== Cell division cycle protein 23 homolog (Cdc23) in Rattus norvegicus ==

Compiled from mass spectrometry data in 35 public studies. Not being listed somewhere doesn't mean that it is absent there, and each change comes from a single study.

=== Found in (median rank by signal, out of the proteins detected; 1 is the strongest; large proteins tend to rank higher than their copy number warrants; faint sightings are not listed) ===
heart primordium — rank 1800 of 7200 (1 study)
INS-1E cells — rank 2300 of 10000 (1 study)
primitive heart tube — rank 2000 of 7100 (1 study)
thymus — rank 1500 of 3800 (1 study)
neurointermediate lobe of pituitary — rank 2300 of 7400 (2 studies, 2100 to 2500)
oligodendrocyte precursor cells — rank 1700 of 3400 (1 study)
cultured neuronal cells — rank 2500 of 6300 (1 study)
RCS cells — rank 1900 of 3400 (1 study)
ovary — rank 1600 of 2300 (1 study)
astrocytes — rank 2200 of 3700 (1 study)
glomerulus — rank 2900 of 6200 (1 study)
R28 cells — rank 2400 of 4200 (1 study)
Sertoli cells — rank 2500 of 4400 (1 study)
frontal cortex — rank 3200 of 6700 (1 study)
hippocampus — rank 3500 of 8000 (3 studies, 2700 to 5600)
spermatids — rank 2600 of 4200 (1 study)
heart — rank 3300 of 6700 (1 study)
prostate — rank 2600 of 3900 (1 study)
PC12 cells — rank 2700 of 3900 (1 study)
spermatocytes — rank 2800 of 4300 (1 study)
left atrium — rank 3400 of 5600 (1 study)
bone marrow mesenchymal stromal cells — rank 3900 of 7300 (1 study)
cerebellum molecular layer — rank 3300 of 5100 (1 study)
NR8383 cells — rank 3500 of 6000 (1 study)
INS-1 cells — rank 3200 of 5000 (1 study)
right atrium — rank 3500 of 5700 (1 study)
trigeminal ganglion — rank 3300 of 4800 (1 study)
cerebellar white matter — rank 3400 of 4900 (1 study)
spinal cord — rank 4000 of 6700 (2 studies, 3900 to 4100)
kidney tubules — rank 3800 of 5900 (1 study)
left ventricle — rank 3800 of 5400 (1 study)
nucleus accumbens — rank 4000 of 5900 (2 studies, 3000 to 5000)
kidney — rank 4900 of 7600 (2 studies, 4800 to 4900)

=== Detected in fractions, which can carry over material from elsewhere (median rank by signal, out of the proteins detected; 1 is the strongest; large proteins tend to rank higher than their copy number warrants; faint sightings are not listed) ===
INS-1E cells, membranes — rank 1800 of 9300 (1 study)
INS-1E cells, cytoplasm — rank 1700 of 6800 (1 study)

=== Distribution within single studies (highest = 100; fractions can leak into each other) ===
fractions of INS-1E cells: cytoplasm 100, membranes 89, whole 69, nucleus 35

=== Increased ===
membrane-enriched fraction of rat L6 myoblast cell line differentiated into myotubes | 7-day myotubes vs undifferentiated myoblasts | 1.3× (n=3)
neonatal rat ventricular myocytes in culture | Tbx18 transduction vs GFP transduction | 1.3× (n=5)

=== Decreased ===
angiotumoroids of primary rat breast tumor cells co-cultured with adipose-derived microvascular fragments in low-attachment culture vs spheroids of rat adipose-derived microvascular fragments grown in low-attachment culture | angiotumoroid (tumor cells plus microvascular fragments) vs microvascular fragment spheroid | 1.7× (n=4)

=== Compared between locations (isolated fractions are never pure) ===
Rattus norvegicus INS-1E cells | nucleus vs total lysate | 1.9× lower (n=3)